== Lyrm1 LYR motif-containing protein 1 in Mus musculus [Q9CQB7] ==

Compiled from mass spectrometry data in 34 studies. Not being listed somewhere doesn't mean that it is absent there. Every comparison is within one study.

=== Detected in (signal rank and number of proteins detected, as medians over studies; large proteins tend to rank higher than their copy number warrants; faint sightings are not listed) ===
cortical neurons [rank 3200 of 8600 (1 study)]
cardiomyocytes [rank 2900 of 5800 (2 studies)]
Hepa 1-6 cells [rank 3400 of 7800 (1 study)]
heart [rank 2900 of 4600 (11 studies, middle half 2400 to 3300)]
heart left ventricle [rank 3100 of 5100 (2 studies, 3000 to 3200)]
right ventricle [rank 3100 of 4900 (2 studies, 2700 to 3400)]
left ventricle [rank 3300 of 4900 (3 studies, 2700 to 3500)]
brown adipose tissue [rank 4200 of 7000 (2 studies, 3100 to 5400)]
diaphragm [rank 4000 of 6100 (1 study)]
brain [rank 5000 of 8700 (2 studies, 4000 to 6000)]
thalamus [rank 5400 of 8800 (1 study)]
testis [rank 6000 of 9500 (2 studies, 5500 to 6400)]
kidney [rank 7000 of 11000 (1 study)]

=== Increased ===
mitochondria isolated from immortalized mouse brown adipocytes differentiated in culture; Mtch2 siRNA knockdown vs control siRNA: 1.6x (n=4)
primary CD4+ T cells from mice transduced with an empty vector; CD3/CD28 activation for 24 h vs non-stimulated, empty vector: quantified only in Control 24 h (n=4)
primary CD4+ T cells from mice transduced with an empty vector; CD3/CD28 activation for 48 h vs non-stimulated, empty vector: quantified only in Control 48 h (n=4)
ultrapure mitochondria isolated from hearts of 17-week-old mice; Ssbp1 knockout vs control: 1.3x (n=5)
subcutaneous white adipose tissue of male C57BL/6J mice; cold (5 °C) vs thermoneutral (30 °C), 3 weeks: 2.2x (n=5)

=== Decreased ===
Lin-negative leukemia stem cells sorted from spleens of leukemic mice; Slc6a6 (TauT) knockout vs wild type: 1.8x (n=5)
oocytes isolated from mouse ovaries; postnatal day 5 vs day 2: 2.6x (n=6)
right ventricle of mice; Pkp2 conditional knockout vs control: 1.7x (n=5)